# CCaP1 – Cytosolic calcium-binding protein 1, Arabidopsis thaliana

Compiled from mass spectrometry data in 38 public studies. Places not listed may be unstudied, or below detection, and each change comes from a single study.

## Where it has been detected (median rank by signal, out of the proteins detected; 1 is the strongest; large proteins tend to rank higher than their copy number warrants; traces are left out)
embryo: #290 of 1900 (1 study)
root: #600 of 4500 (3 studies, 540 to 2600)
leaf: #650 of 2100 (9 studies, middle half 550 to 1000)
leaf trichomes: #450 of 940 (1 study)
seedling: #1100 of 4700 (10 studies, middle half 450 to 1900)
shoot: #1200 of 3800 (4 studies, 380 to 3600)
whole plant: #1300 of 4800 (4 studies, 290 to 1700)
leaf epidermis: #1800 of 3700 (1 study)
rosette: #2200 of 4600 (2 studies, 810 to 3700)
leaf epidermis (Arabidopsis thaliana with Fusarium graminearum): #2400 of 3600 (1 study)

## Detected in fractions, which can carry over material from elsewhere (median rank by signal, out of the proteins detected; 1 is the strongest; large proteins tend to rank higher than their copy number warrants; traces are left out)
seedling, heat-stable proteome: #11 of 650 (1 study)
seedling, culture medium: #20 of 140 (1 study)
hypocotyl, cytosol: #96 of 2900 (1 study)
germinating seed, heat-stable proteome: #69 of 490 (1 study)
leaf apoplast, apoplastic fluid: #540 of 1800 (1 study)
leaf apoplast, apoplastic fluid (Arabidopsis thaliana with Albugo laibachii): #590 of 2000 (1 study)
chloroplasts: #1100 of 3700 (1 study)

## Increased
combined high light and chilling stress (72 h) vs control conditions, in Col-0 [rosette leaves of Arabidopsis thaliana Col-0 plants]: 2.2-fold (n=3)
gun1-101 clpc1 double mutant (20 days) vs wild type (11 days) [seedlings of Arabidopsis thaliana Col-0]: 2.7-fold (n=3)
carbon starvation vs control with carbon [Arabidopsis thaliana Col-0 plants]: 2.4-fold (n=4)

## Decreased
ciaf1-1 mutant vs wild type Col-0 [leaves of mature rosette of Arabidopsis thaliana]: 1.4-fold (n=2)
hypk-3 mutant vs wild type [leaves of Arabidopsis thaliana plants]: 2.4-fold (n=3)
amiNAA10 knockdown vs wild type [leaves of Arabidopsis thaliana]: 1.6-fold (n=3)
24 h white light vs 0 h (etiolated) [whole seedlings of Arabidopsis thaliana Col-0 grown 3 days in the dark]: 1.8-fold (n=3)
48 h white light vs 0 h (etiolated) [whole seedlings of Arabidopsis thaliana Col-0 grown 3 days in the dark]: 2.3-fold (n=3)
72 h white light vs 0 h (etiolated) [whole seedlings of Arabidopsis thaliana Col-0 grown 3 days in the dark]: 3-fold (n=3)
96 h white light vs 0 h (etiolated) [whole seedlings of Arabidopsis thaliana Col-0 grown 3 days in the dark]: 3.3-fold (n=3)
snap33-1 mutant vs wild type [12-day-old Arabidopsis thaliana seedlings]: 1.9-fold (n=3)